**Dmel\CG9993, Uncharacterized protein in Drosophila melanogaster [Q9W2R1]**

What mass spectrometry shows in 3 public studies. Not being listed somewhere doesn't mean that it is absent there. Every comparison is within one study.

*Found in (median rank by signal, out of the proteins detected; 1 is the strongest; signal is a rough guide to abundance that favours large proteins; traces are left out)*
  larva; rank 2000 of 5100 (2 studies, 1700 to 2300)
  prepupa; rank 2600 of 6900 (1 study)

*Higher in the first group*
  P. entomophila infection (16 h) vs uninfected — dissected guts of adult female Drosophila melanogaster — 1.8-fold (n=5)
  heterozygous atg2 mutation vs mtDNA mutator alone — whole third instar Drosophila melanogaster larvae — 1.6-fold (n=4)
  heterozygous dilp1 mutation vs mtDNA mutator alone — whole third instar Drosophila melanogaster larvae — 2.1-fold (n=4)
  heterozygous tim14 mutation vs mtDNA mutator alone — whole third instar Drosophila melanogaster larvae — 1.8-fold (n=4)